Zymomonas mobilis ZMO1451 (Purine nucleoside permease)

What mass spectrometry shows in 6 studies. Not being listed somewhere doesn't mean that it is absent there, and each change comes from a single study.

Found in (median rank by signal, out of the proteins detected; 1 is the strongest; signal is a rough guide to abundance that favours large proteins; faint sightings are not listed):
  cultured cells: no. 700 of 1500 (6 studies, 590 to 1000)

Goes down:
  cell pellets of Zymomonas mobilis ZM4 expressing Caulobacter crescentus glycosyl hydrolase GH3 | cellobiose-adapted growth vs glucose growth | 1.9× (n=3)
  extracellular fraction (culture supernatant) of Zymomonas mobilis ZM4 expressing Caulobacter crescentus glycosyl hydrolase GH3 | cellobiose-adapted growth vs glucose growth | 5.2× (n=3)
  extracellular fraction (culture supernatant) of Zymomonas mobilis ZM4 expressing Caulobacter crescentus glycosyl hydrolase GH3 | sucrose-adapted growth vs glucose growth | 2.6× (n=3)
  Zymomonas mobilis ZM4 cultures grown anaerobically | 100% hydrolysate vs minimal medium | 2× (n=3)
  Zymomonas mobilis ZM4 cultures grown anaerobically | 0.15 M isobutanol vs untreated minimal medium | 2× (n=4)